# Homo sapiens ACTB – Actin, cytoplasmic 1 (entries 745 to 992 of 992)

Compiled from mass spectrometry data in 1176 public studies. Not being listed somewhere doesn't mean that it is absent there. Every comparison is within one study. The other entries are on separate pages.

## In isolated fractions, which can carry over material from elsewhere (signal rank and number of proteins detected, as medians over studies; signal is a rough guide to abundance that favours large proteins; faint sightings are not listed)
- amniotic fluid, depleted of abundant proteins (Homo sapiens with Human cytomegalovirus); #48 of 960 (1 study)
- MRC-5 cells, membranes; #70 of 1800 (2 studies, 2 to 140)
- DiFi cells, supermeres; #54 of 1100 (2 studies, 33 to 76)
- hippocampus, lysis buffer extract; #110 of 4300 (1 study)
- neutrophils, neutrophil extracellular traps; #34 of 400 (2 studies, 4 to 63)
- palmar fascia, decellularized extracellular matrix; #35 of 430 (1 study)
- anterior tibialis tendon, fascicles; #16 of 78 (1 study)
- dermal fibroblasts, culture medium; #22 of 150 (1 study)
- CD4+ T cells, cell surface; #39 of 420 (1 study)
- ascites, extracellular vesicles; #76 of 1500 (1 study)
- HCC4006 cells, culture medium; #58 of 850 (1 study)
- skin, soluble ECM extract; #53 of 700 (1 study)
- HEK293 cells, polysome fractions 11-20; #99 of 2300 (1 study)
- cerebrospinal fluid, extracellular vesicles; #48 of 470 (1 study)
- fimbria, extracellular matrix-enriched fraction; #24 of 110 (1 study)
- myoblasts, membranes; #130 of 3000 (1 study)
- brain microvascular endothelial cells, extracellular vesicles; #92 of 1500 (1 study)
- cerebral cortex, microvessels; #190 of 6100 (1 study)
- palmar fascia, culture medium; #30 of 140 (1 study)
- HD-MB03 cells, nucleus; #120 of 2200 (1 study)
- HCT116 cells, nucleus; #140 of 2500 (2 studies, 2 to 270)
- lung, extracellular vesicles; #120 of 1800 (1 study)
- ARPE-19 cells, early endosomes; #160 of 2600 (1 study)
- blood plasma, extracellular vesicles (Mus musculus with Homo sapiens with Plasmodium vivax); #49 of 250 (1 study)
- HIPEC cells, extracellular vesicles (Homo sapiens with Human betaherpesvirus 5); #150 of 2300 (1 study)
- ARPE-19 cells, extracellular vesicles; #130 of 1700 (1 study)
- HIPEC cells, extracellular vesicles; #160 of 2200 (1 study)
- adipose-derived mesenchymal stem cells, culture medium; #59 of 270 (1 study)
- synovial fluid, depleted of abundant proteins; #73 of 350 (1 study)
- NCI-H2081 cells, culture medium; #160 of 1400 (1 study)
- brain, extracellular matrix; #150 of 1200 (1 study)
- HCC4018 cells, culture medium; #170 of 1500 (1 study)
- Jurkat cells, SMA-resistant membranes; #170 of 1500 (1 study)
- blood serum, depleted of abundant proteins; #120 of 620 (5 studies, 94 to 160)
- blood plasma, depleted of abundant proteins; #120 of 640 (8 studies, middle half 92 to 160)
- hippocampus, RIPA buffer extract; #300 of 4200 (1 study)
- NCI-H358 cells in decellularized lung scaffold, extracellular matrix extract (Homo sapiens with Rattus norvegicus); #260 of 3000 (1 study)
- Huh7 cells, polysomes (Homo sapiens with Dengue virus); #140 of 880 (1 study)
- PLB-985 cells, extracellular vesicles; #190 of 1500 (1 study)
- blood plasma, depleted of abundant proteins (Homo sapiens with Salmonella enterica); #92 of 350 (1 study)
- NLF cells, plasma membrane; #330 of 4300 (1 study)
- NBL-S cells, plasma membrane; #350 of 4800 (1 study)
- HBEC34-KT cells, culture medium; #190 of 1400 (1 study)
- IMR-5 cells, plasma membrane; #350 of 4500 (1 study)
- HCT116 cells, mitochondria; #230 of 1900 (2 studies, 18 to 450)
- PLB-985 cells, extracellular vesicles (Homo sapiens with Aspergillus fumigatus); #240 of 1500 (1 study)
- brain microvascular endothelial cells, extracellular vesicles (Homo sapiens with Escherichia coli); #220 of 1200 (1 study)
- metastatic melanoma tissue, extracellular vesicles; #490 of 6000 (1 study)
- HFFF-TERT fibroblasts, cell surface; #280 of 1900 (2 studies, 220 to 330)
- cerebrospinal fluid, depleted of abundant proteins; #250 of 1500 (2 studies, 140 to 350)
- T-47D cells, extracellular vesicles; #180 of 690 (1 study)
- rhabdomyosarcoma cells, membranes; #480 of 4500 (1 study)
- HF-TERT fibroblasts, cell surface (Homo sapiens with human cytomegalovirus); #300 of 1700 (1 study)
- NCI-H358 tumoroids, extracellular matrix extract; #410 of 2500 (1 study)
- HaCaT cells, cell surface; #280 of 1100 (1 study)
- NGP cells, plasma membrane; #640 of 5500 (1 study)
- U2OS cells, microtubule-enriched residue; #520 of 2800 (1 study)
- seminal plasma, extracellular vesicles; #480 of 2200 (1 study)
- ARPE-19 cells, late endosomes; #520 of 2400 (1 study)
- SK-N-BE(2)-C cells, plasma membrane; #750 of 4900 (1 study)
- iPSC-derived motor neurons, synaptosomes; #670 of 3300 (1 study)
- NB-EBC1 cells, plasma membrane; #860 of 5000 (1 study)
- IMR-90 cells, soluble fraction; #1000 of 7100 (1 study)
- skin, amyloid fibril extract; #540 of 1900 (1 study)
- myotubes, culture medium; #650 of 2500 (1 study)
- SH-SY5Y cells, plasma membrane; #1000 of 4600 (1 study)
- SK-N-AS cells, plasma membrane; #1100 of 4400 (1 study)
- angular gyrus, sarkosyl-insoluble fraction; #1600 of 7500 (1 study)

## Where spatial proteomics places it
- actin cytoskeleton; U2OS cells, HEK293 cells
- cytosol; iNeurons, A549 cells

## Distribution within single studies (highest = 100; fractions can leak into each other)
- biliary tract cancer cell lines 100, central nervous system cancer cell lines 86, kidney cancer cell lines 78, ovary cancer cell lines 68, down to prostate cancer cell lines 36
- hCMEC/D3 cells plasma membrane 100, HBMEC/ciB cells plasma membrane 70, HBMEC/ciB cells crude membranes 51, hCMEC/D3 cells crude membranes 48
- HCC1954 cells 100, HCC1187 cells 87, HCC1937 cells 66, HCC70 cells 54, down to LCC2 cells 35
- BT-20 cells 100, MDA-MB-157 cells 58, CAL-51 cells 51, HCC38 cells 49, down to HCC1143 cells 28
- Kupffer cells 100, hepatic stellate cells 27, liver sinusoidal endothelial cells 7
- foreskin fibroblasts 100, embryoid bodies 59, induced pluripotent stem cells 52
- RPMI-7951 cells 100, SK-MEL-3 cells 65, A375 cells 53, G-361 cells 48, down to SH-4 cells 36
- A3 cells 100, Jurkat cells 84, CCRF-SB cells 81, COG-LL-356h cells 63, down to ALL-PO cells 6
- CAL-33 cells 100, SK-N-AS cells 76, Jurkat cells 70, HEK293T cells 26
- RPE1 cells 100, U2OS cells 80, HCT116 cells 54, HEK293T cells 31
- SNU-387 cells 100, SNU-182 cells 71, Hep3B cells 56, PH5CH hepatocytes 53, down to PLC/PRF/5 cells 27
- HPAC cells 100, PANC-1 cells 56, Panc 10.05 cells 56, MIA PaCa-2 cells 55, down to AsPC-1 cells 39
- SNU-387 cells 100, SNU-182 cells 72, PH5CH-LTm cells 62, PH5CM-LTb1 cells 59, down to PLC/PRF/5 cells 27
- SH-SY5Y cells 100, NLF cells 68, NBL-S cells 41
- fractions of DiFi cells: extracellular vesicles 100, heavy extracellular vesicles 25, non-vesicular fraction 22
- NOMO-1 cells 100, MOLM-16 cells 42, K562 cells 42

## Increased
- human ASC/TERT1 adipose-derived mesenchymal stem cells carrying a control shRNA vector | osteogenic induction for 14 days vs growth medium (day 0), control shRNA cells | 1.6x (n=3)
- blood plasma fractions of elderly patients after depletion of abundant proteins | activated platelet-rich plasma vs platelet-poor plasma | 57x (n=32)
- surgically resected breast tissue from patients with triple-negative breast cancer | triple-negative breast tumor vs matched adjacent non-tumor tissue | 1.5x (n=9)
- cerebrospinal fluid from human patients | subarachnoid hemorrhage vs control | 2.2x (n=4)
- human cerebrospinal fluid | Alzheimer's disease vs control | 1.5x (n=15)
- colorectal carcinoma tissue vs colorectal adenoma tissue | colorectal cancer vs adenoma | 1.6x (n=30)
- 10-week cortical organoids differentiated from human induced pluripotent stem cells vs human induced pluripotent stem cells (UCLiOO017-A-1 line) | cortical organoids (IDMA medium) vs undifferentiated iPSCs | 1.9x (n=3)
- 10-week cortical organoids differentiated from human induced pluripotent stem cells vs human induced pluripotent stem cells (UCLiOO017-A-1 line) | cortical organoids (BrainPhys medium) vs undifferentiated iPSCs | 2x (n=3)
- secreted proteins in serum-free culture supernatant of primary human dermal fibroblasts | P2 + P5 peptides vs untreated | 3.4x (n=3)
- extracellular vesicles from human HEK-293T cells | TSPAN2 overexpression vs CD63 overexpression | 1.5x (n=3)
- lysosomes purified from human HEK293T cells | LYSET knockout vs wild type | 2x (n=3)
- human imBMEP-A immortalized bone marrow erythroid progenitor cells | day 7 vs day 0 of differentiation | 1.6x (n=8)
- H9 human embryonic stem cells differentiating into induced neurons by NGN2 induction | day 1 vs day 0 of neuronal differentiation | 2.6x (n=2)
- H9 human embryonic stem cells differentiating into induced neurons by NGN2 induction | day 2 vs day 0 of neuronal differentiation | 2.8x (n=2)
- H9 human embryonic stem cells differentiating into induced neurons by NGN2 induction | day 4 vs day 0 of neuronal differentiation | 2.6x (n=2)
- H9 human embryonic stem cells differentiating into induced neurons by NGN2 induction | day 6 vs day 0 of neuronal differentiation | 2.8x (n=2); this study has 3 more such comparisons
- human induced pluripotent stem cells differentiated into keratinocytes in culture | day 17 of differentiation vs day 0 | 1.6x (n=5)
- human KOLF2.1J iPSCs differentiated into neurons in culture | day 7 of neuronal differentiation vs undifferentiated iPSCs | 2.2x (n=5)
- human KOLF2.1J iPSCs differentiated into neurons in culture | day 10 of neuronal differentiation vs undifferentiated iPSCs | 3.7x (n=5)
- human KOLF2.1J iPSCs differentiated into neurons in culture | day 14 of neuronal differentiation vs undifferentiated iPSCs | 4.5x (n=5)
- human KOLF2.1J iPSCs differentiated into neurons in culture | day 21 of neuronal differentiation vs undifferentiated iPSCs | 3.5x (n=5)
- human KOLF2.1J iPSCs differentiated into neurons in culture | day 28 of neuronal differentiation vs undifferentiated iPSCs | 2.2x (n=5)
- human NGN3-inducible iPSC-derived neurons (NGN3m line) differentiated in culture | day 5 vs day 0 of doxycycline-induced NGN3 differentiation | 1.9x (n=3)
- human NGN3-inducible iPSC-derived neurons (NGN3m line) differentiated in culture | day 5 vs day 3 of doxycycline-induced NGN3 differentiation | 2x (n=3)
- human Ff-I01 iPSCs differentiated into hepatocyte-like cells in 2D culture | day 7 of differentiation vs day 0 iPSCs | 1.5x (n=3)
- human Ff-I01 iPSCs differentiated into hepatocyte-like cells in 2D culture | day 13 of differentiation vs day 0 iPSCs | 1.6x (n=3)
- human Ff-I01 iPSCs differentiated into hepatocyte-like cells in 2D culture | day 17 of differentiation vs day 0 iPSCs | 3.2x (n=2)
- human Ff-I01 iPSCs differentiated into hepatocyte-like cells in 2D culture | day 21 of differentiation vs day 0 iPSCs | 2.4x (n=3)
- kidney organoids differentiated from human induced pluripotent stem cells | day 34 vs day 22 of differentiation | 1.8x (n=3)
- human MCF10A cells | TGF-β1 (10 days) vs untreated | 1.4x (n=2)
- human MCF7 breast cancer cells | long-term estrogen-deprived (LTED) vs parental, both serum-starved and unstimulated | 2x (n=3)
- human MM.1S multiple myeloma cells | palbociclib (24 h) vs DMSO | 1.5x (n=2)
- formalin-fixed paraffin-embedded pancreas tissue from people | pancreatic ductal adenocarcinoma vs normal | 2.4x (n=9)
- single human PC3 prostate cancer cells | cisplatin-induced drug-resistant cells vs parental | 3.3x (n=72)
- primary proximal tubular epithelial cells cultured from human kidney | hypoxia (1% O2, 24 h) vs normoxia (20% O2, 24 h) | 1.3x (n=3)
- erythrocyte membrane vesicles extruded from ghosts of human donor erythrocytes | blood frozen at -80 °C for 21 days vs fresh, extruded vesicles | 4.1x (n=3)
- erythrocyte membrane vesicles from human donor erythrocytes, purified by ultracentrifugation on a citrate cushion | blood frozen at -80 °C for 21 days vs fresh, ultracentrifuged vesicles | 16x (n=3)
- human induced pluripotent stem cell-derived retinal pigment epithelium monolayers | 12 h after enzymatic dissociation vs undissociated monolayer | 1.4x (n=3)
- human induced pluripotent stem cell-derived retinal pigment epithelium monolayers | 48 h after enzymatic dissociation vs undissociated monolayer | 1.6x (n=3)
- sonicate fluid from arthroplasty components removed at revision surgery from people | periprosthetic joint infection vs non-infectious arthroplasty failure | 1.5x (n=24)
- human SUM159 breast cancer cells | MZ1-resistant vs parental | 2.4x (n=4)
- PMA-differentiated human THP-1 macrophages vs human THP-1 cells | PMA-differentiated M0 macrophages vs undifferentiated THP-1 monocytes | 1.5x (n=3)
- culture supernatant of human U937 cells | TNF plus Smac mimetic plus IDN-6556 (3 h) vs untreated | 8.1x (n=4)
- human U937 promonocytic cells | DON plus prostratin vs untreated | 1.4x (n=3)
- human WI-38 fibroblast cells | aging vs control | 1.9x

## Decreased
- human A549 cells | influenza A virus infection (18 h) vs mock | 1.9x (n=3)
- human A673 Ewing sarcoma cells | 3D culture vs 2D adherent culture, control shGFP cells | 1.4x (n=3)
- albumin-depleted amniotic fluid from pregnant women | about 31-33 weeks vs about 20 weeks of gestation | 1.4x (n=7)
- primary human brain astrocytes cultured from healthy cortical tissue | SARS-CoV-2 infection vs mock | 1.6x (n=3)
- primary human brain astrocytes cultured from healthy cortical tissue | HIV-1 and SARS-CoV-2 co-infection vs mock | 1.4x (n=3)
- primary B cells isolated from human peripheral blood and cultured | EBV infection (2 days) vs uninfected | 1.5x (n=3)
- primary B cells isolated from human peripheral blood and cultured | EBV infection (4 days) vs uninfected | 1.8x (n=3)
- primary B cells isolated from human peripheral blood and cultured | EBV infection (7 days) vs uninfected | 1.9x (n=3)
- primary B cells isolated from human peripheral blood and cultured | EBV infection (14 days) vs uninfected | 1.8x (n=3)
- primary B cells isolated from human peripheral blood and cultured | EBV infection (28 days) vs uninfected | 1.6x (n=3)
- large extracellular vesicles isolated from blood plasma of healthy adults | 7 days storage vs immediate processing, citrate tube | 7.7x (n=3)
- adipocytes differentiated in culture from stromal vascular fraction cells of human subcutaneous adipose tissue | rosiglitazone vs solvent control | 1.6x (n=7)
- human DLD-1 colorectal cancer cells | WEHI-092 (10 µM, 6 h) vs DMSO | 1.9x (n=5)
- human DLD-1 colorectal adenocarcinoma cells | WEHI-092 (6 h) vs DMSO | 1.9x (n=5)
- human gingival fibroblasts cultured in vitro | HSV-1 infection 36 h vs 0 h | 2.2x (n=3)
- human gingival fibroblasts cultured in vitro | HSV-1 infection 48 h vs 0 h | 2.3x (n=3)
- human gingival fibroblasts cultured in vitro | HSV-1 infection 72 h vs 0 h | 2.9x (n=3)
- human HAP1 wild-type cells | IFNγ vs untreated | 2.4x (n=3)
- human HEK293T cells | MG132 vs DMSO in complete medium | 1.6x (n=4)
- human HT-1080 fibrosarcoma cells | RSL3 vs vehicle (DMSO) | 1.5x (n=3)
- human HT-1080 cells | NCGC-6782 (1 µM, 24 h) vs DMSO | 2.3x (n=4)
- polysomes isolated from human Huh7 cells | poliovirus (3 h) vs mock | 3.6x (n=3)
- polysomes isolated from human Huh7 cells | poliovirus (4 h) vs mock | 5.9x (n=3)
- human iPSC-derived cardiomyocytes | day 60 vs day 5 of maturation, wild type | 2.8x (n=3)
- immortalized human KM155C25 skeletal muscle satellite cells | differentiation day 1 (24 h) vs proliferating myoblasts (day -1) | 1.4x (n=3)
- immortalized human KM155C25 skeletal muscle satellite cells | differentiation day 2 (48 h) vs proliferating myoblasts (day -1) | 1.4x (n=3)
- immortalized human KM155C25 skeletal muscle satellite cells | differentiation day 3 (72 h) vs proliferating myoblasts (day -1) | 1.9x (n=3)
- immortalized human KM155C25 skeletal muscle satellite cells | differentiation day 4 (96 h) vs proliferating myoblasts (day -1) | 2.1x (n=3)
- human MHH-ES-1 Ewing sarcoma cells with doxycycline-inducible EWSR1-FLI1 shRNA | doxycycline-induced EWSR1-FLI1 knockdown vs untreated | 2.4x (n=3)
- primary human myotubes differentiated in culture from skeletal muscle myoblasts in serum-free medium | IGF1 supplementation vs none, day 5 of differentiation | 1.7x (n=4)
- primary human myotubes differentiated in culture from skeletal muscle myoblasts in serum-free medium | day 10 vs day 1 of differentiation, with IGF1 | 1.7x (n=4)
- in vitro differentiated human SGBS adipocytes | 10 µM TBBPS vs DMSO (4 days) | quantified only in DMSO 4 days (n=4)
- in vitro differentiated human SGBS adipocytes | 10 µM TBBPA vs DMSO (8 days) | quantified only in DMSO 8 days (n=4)
- human SW1222 colorectal cancer cells | hypoxia vs normoxia, both at pH 6.4 | 4.6x (n=3)
- human SW1222 colorectal cancer cells | acidic pH 6.4 vs pH 7.4, both in hypoxia | 3.6x (n=3)
- in vitro stimulated primary human T cells | chronic vs acute stimulation at day 8 | 2x (n=3)
- tear fluid collected on Schirmer strips from human adults | Sjögren's syndrome dry eye vs healthy subjects | 5.8x (n=6)
- serum-free conditioned medium from PMA-differentiated human THP-1 macrophages | M1 polarisation (IFN-γ and LPS) vs unpolarised M0 | 1.6x (n=3)

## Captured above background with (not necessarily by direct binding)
- RNA pull-downs from human A549 lung cancer cell lysates | LncPTEN1 RNA pull-down vs control pull-down | 8.6x (n=3)
- streptavidin pull-downs of biotinylated proteins from CD9-knockout human A549 lung epithelial cells | CD9-TurboID vs cytosolic TurboID, 30 min biotin | 2.9x (n=3)
- streptavidin pull-downs of biotinylated proteins from CD9-knockout human A549 lung epithelial cells | CD9-TurboID vs cytosolic TurboID, 60 min biotin | 2.9x (n=3)
- anti-FLAG pull-downs from human AC16 cardiomyocytes | FLAG-PLIN5 pull-down vs FLAG-β-Gal pull-down | 2.7x (n=3)
- anti-FLAG pull-downs from human AC16 cardiomyocytes | FLAG-PLIN5(Δ461-463) pull-down vs FLAG-β-Gal pull-down | 2.8x (n=3)
- anti-HA Lyso-IP from human ARPE19 cells | TMEM192-HA Lyso-IP of wild type cells vs cells without HA tag | 2.4x (n=4)
- StcE E447D mucin pull-downs from human Capan-2 pancreatic cancer cell lysate vs human Capan-2 pancreatic cancer cell lysate | StcE E447D pull-down vs unenriched lysate | 200x (n=3)
- co-immunoprecipitates from transfected human cells | IL-12alpha co-IP vs empty vector, both UV-irradiated | 7.9x (n=3)
- co-immunoprecipitates from transfected human cells | IL-23alpha co-IP vs empty vector, both UV-irradiated | 9x (n=3)
- nuclear extract pull-downs from human diffuse midline glioma cells | CBX2 pull-down vs parental control | 2.5x (n=3)
- anti-FLAG pull-downs from human HCT116 cells | FLAG-BGRL pull-down vs empty vector | 2.2x (n=6)
- streptavidin bead pull-downs from human HEK293 cell lysate | biotinylated papaverine pull-down vs biotinylated linker control pull-down | 2.9x (n=3, technical repeats)
- streptavidin pull-downs of biotinylated proteins from human HEK293T cells | split TurboID tau repeat domain proximity labeling vs mock transfection | 2.7x (n=6)
- anti-myc pull-downs from human HEK293T cells | EMC1-myc (Bpa variants) pull-down vs empty vector control | 6.4x (n=4)
- anti-FLAG pull-downs from human HEK293T cells transfected with 3xFLAG-tagged constructs | 3xFLAG-SidL-H571A pull-down vs 3xFLAG-GFP pull-down | 620x (n=3)
- anti-GFP pull-downs from human Hep3B hepatocellular carcinoma cells | NS1 T585E-GFP pull-down vs GFP alone | 2.1x (n=4)
- anti-FLAG pull-downs from human HKE3 cells | FLAG-BGRL pull-down vs empty vector | 3.1x (n=8)
- GFP-Trap pull-downs from human dermal microvascular endothelial HMEC cells | Coronin 1B-GFP pull-down vs GFP alone | 6.9x (n=4)
- anti-His magnetic bead pull-downs from lysates of human Huh7 cells | His-VHHp62 pull-down vs beads without VHHp62 | 4x (n=3)
- StcE E447D mucin pull-downs from human K562 leukemia cell lysate vs human K562 leukemia cell lysate | StcE E447D pull-down vs unenriched lysate | 100x (n=3)
- immunoprecipitates from human LM MEL45 melanoma cells | anti-EZH2 pull-down vs IgG control | 2.7x (n=3)
- BioID streptavidin pull-downs from human LN229 glioblastoma cells | AXL-BirA-HA pull-down vs BirA-HA alone, both not stimulated | 4.5x (n=3)
- streptavidin pull-downs from patient-derived glioblastoma culture U3047MG | endocytosed biotinylated capture vs control capture, hypoxia | 12x (n=3)
- immunoprecipitates from human PC9 lung adenocarcinoma cells (EGFR Del19) | cetuximab (EGFR) pull-down vs mouse IgG, PC9 cells | 12x (n=3)
- StcE E447D mucin pull-downs from human SK-BR-3 breast cancer cell lysate vs human SK-BR-3 breast cancer cell lysate | StcE E447D pull-down vs unenriched lysate | 120x (n=3)

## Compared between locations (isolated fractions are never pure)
- Homo sapiens Achilles tendon | interfascicular matrix vs fascicles, middle-aged Achilles tendon | 2.9x higher (n=5)
- Homo sapiens Achilles tendon | interfascicular matrix vs fascicles, old Achilles tendon | 4.1x higher (n=4)
- Homo sapiens extracellular vesicles | adipocyte-fraction EVs vs stromal vascular fraction EVs | 2.4x lower (n=11)
- Homo sapiens ascites | EV-rich SEC fraction vs bulk protein SEC fraction | 18x higher (n=12)
- archival FFPE triple-negative breast cancer tissue, laser-microdissected cellular neighborhoods | immune-enriched vs tumor-enriched cellular neighborhood | 1.9x higher (n=4)
- Homo sapiens | cancer-associated fibroblasts vs cancer cell lines | 2.9x higher (n=3)
- Homo sapiens cultured cells | nucleus vs cytoplasm in mock-infected cells | 2.8x higher (n=4)
- Homo sapiens | cultured fibroblasts vs cultured keratinocytes | 2.4x higher (n=5)
- conditioned medium of human DiFi colorectal cancer cells | exomeres vs extracellular vesicle pellet, 2D culture | 2.2x lower (n=3)
- conditioned medium of human DiFi colorectal cancer cells | supermeres vs extracellular vesicle pellet, 2D culture | 6.2x lower (n=3)
- conditioned medium of human DiFi colorectal cancer cells | supermeres vs extracellular vesicle pellet, 3D culture | 3.1x lower (n=3)
- conditioned medium of human DiFi colorectal cancer cells grown in a 3D hollow-fiber bioreactor | heavy EVs vs small EVs | 2x lower (n=4)
- conditioned medium of human DiFi colorectal cancer cells grown in a 3D hollow-fiber bioreactor | non-vesicular fraction vs small EVs | 5.1x lower (n=4)
- Homo sapiens | fibroblasts vs iPSCs | 1.9x higher (n=3)
- Homo sapiens | foreskin fibroblasts vs H9 embryonic stem cells | 1.6x higher (n=3)
- Homo sapiens | foreskin fibroblasts vs HS980 embryonic stem cells | 1.4x higher (n=3)
- Homo sapiens hCMEC/D3 cells | plasma membrane vs crude membrane in hCMEC/D3 cells | 1.8x higher (n=3)
- Homo sapiens | hepatic stellate cells vs hepatocytes | quantified only in Stellate cells (n=3)
- Homo sapiens | HepG2 cells vs PH5CH hepatocytes | 2x lower (n=3)
- serum-free conditioned medium of human MRC5 lung fibroblasts | extracellular vesicle fraction vs soluble factor fraction | 4.9x higher (n=5)
- Homo sapiens | RKO cells vs iPSCs | 1.4x lower (n=3)

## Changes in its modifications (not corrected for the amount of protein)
- K213 acetylation (P60709): human HAP1 cells | HDAC3 knockout with catalytically inactive HDAC3 vs wild type | 2.1x higher (n=3)
- S14 phosphorylation (P60709): human RPE-1 retinal pigment epithelial cells | DYRK1A(WT)-SFB overexpression vs parental | 1.7x higher (n=4)
- S14 phosphorylation (P60709): human RPE-1 retinal pigment epithelial cells | kinase-dead DYRK1A(K188R)-SFB vs wild-type DYRK1A-SFB overexpression | 2.2x lower (n=4)
- S233 phosphorylation (P60709): human cardiac myocytes (HCM) in culture | 10% serum (10 min) vs untreated | 10x lower (n=4)
- S233 phosphorylation (P60709): human HaCaT cells | 10% serum (10 min) vs untreated | 27x lower (n=4)
- S233 phosphorylation (P60709): differentiated human SGBS adipocytes at day 12 | 2 µM rosiglitazone vs solvent control | 2.4x lower (n=4)
- S233 phosphorylation (P60709): differentiated human SGBS adipocytes at day 12 vs human SGBS preadipocytes | differentiated adipocytes (solvent) vs preadipocytes | 3.8x higher (n=4)
- S233 phosphorylation (P60709): human SU-DHL-4 cells | additional 10% serum (10 min) vs untreated | 2x higher (n=4)
- S234 phosphorylation (P60709): differentiated human SGBS adipocytes at day 12 | 2 µM rosiglitazone vs solvent control | 2.5x lower (n=4)
- S234 phosphorylation (P60709): differentiated human SGBS adipocytes at day 12 vs human SGBS preadipocytes | differentiated adipocytes (solvent) vs preadipocytes | 5.5x higher (n=4)
- S235 phosphorylation (P60709): differentiated human SGBS adipocytes at day 12 vs human SGBS preadipocytes | differentiated adipocytes (solvent) vs preadipocytes | 4.5x higher (n=4)
- S239 phosphorylation (P60709): human BL-2 Burkitt lymphoma cells | 30 min anti-IgM stimulation vs unstimulated, both with DMSO solvent | 1.4x higher (n=2)
- S239 phosphorylation (P60709): human RPE-1 retinal pigment epithelial cells | kinase-dead DYRK1A(K188R)-SFB vs wild-type DYRK1A-SFB overexpression | 1.4x lower (n=4)
- S239 phosphorylation (P60709): human pluripotent stem cells differentiating into cerebral organoids | 8 days vs 0 min of differentiation | 1.6x higher (n=4)
- S300 phosphorylation (P60709): human cardiac myocytes (HCM) in culture | 10% serum (10 min) vs untreated | 2.6x lower (n=4)
- S323 phosphorylation (P60709): human RPE-1 retinal pigment epithelial cells | kinase-dead DYRK1A(K188R)-SFB vs wild-type DYRK1A-SFB overexpression | 1.5x lower (n=4)
- S365 phosphorylation (P60709): differentiated human SGBS adipocytes at day 12 | 2 µM rosiglitazone vs solvent control | 11x higher (n=4)
- S365 phosphorylation (P60709): differentiated human SGBS adipocytes at day 12 vs human SGBS preadipocytes | differentiated adipocytes (solvent) vs preadipocytes | 2x higher (n=4)
- S368 phosphorylation (P60709): human RPE-1 retinal pigment epithelial cells | kinase-dead DYRK1A(K188R)-SFB vs wild-type DYRK1A-SFB overexpression | 1.6x lower (n=4)
- S368 phosphorylation (P60709): differentiated human SGBS adipocytes at day 12 | 2 µM rosiglitazone vs solvent control | 7.8x higher (n=4)
- S368 phosphorylation (P60709): differentiated human SGBS adipocytes at day 12 vs human SGBS preadipocytes | differentiated adipocytes (solvent) vs preadipocytes | 2x higher (n=4)
- T106 phosphorylation (P60709): human SU-DHL-4 cells | additional 10% serum (10 min) vs untreated | 4.2x lower (n=4)
- T202 phosphorylation (P60709): human SU-DHL-4 cells | additional 10% serum (10 min) vs untreated | 130x higher (n=4)
- T66 phosphorylation (P60709): human BL-2 Burkitt lymphoma cells | 30 min anti-IgM stimulation vs unstimulated, both with DMSO solvent | 3.4x higher (n=2)
- Y166 phosphotyrosine (P60709): washed blood platelets from healthy adult volunteers | CRP-XL (10 µg/ml, 5 min) vs resting | 2x lower (n=5)
- Y188 phosphorylation (P60709): human BL-2 Burkitt lymphoma cells | 30 min anti-IgM stimulation vs unstimulated, both with DMSO solvent | 1.6x higher (n=2)
- Y198 phosphorylation (P60709): human BL-2 Burkitt lymphoma cells | 30 min anti-IgM stimulation vs unstimulated, both with DMSO solvent | 2.7x higher (n=2)
- Y198 phosphotyrosine (P60709): washed blood platelets from healthy adult volunteers | CRP-XL (10 µg/ml, 5 min) vs resting | 2x higher (n=5)
- Y198 phosphotyrosine (pY-IP enriched phosphorylation) (P60709): human MV4-11 leukemia cells | 100 nM midostaurin vs vehicle | 2.7x lower (n=2)
- Y198 phosphotyrosine (pY-IP enriched phosphorylation) (P60709): human MV4-11 leukemia cells | 10000 nM midostaurin vs vehicle | 2.6x lower (n=2)
- Y294 phosphotyrosine (P60709): washed blood platelets from healthy adult volunteers | CRP-XL (10 µg/ml, 5 min) vs resting | 1.9x lower (n=5)
- Y294 phosphotyrosine (P60709): human TMD8 lymphoma cells expressing BTK | pirtobrutinib vs DMSO in wild-type BTK cells | 2x higher (n=2)
- Y53 phosphorylation (P60709): human BL-2 Burkitt lymphoma cells | 30 min anti-IgM stimulation vs unstimulated, both with DMSO solvent | 6.1x higher (n=2)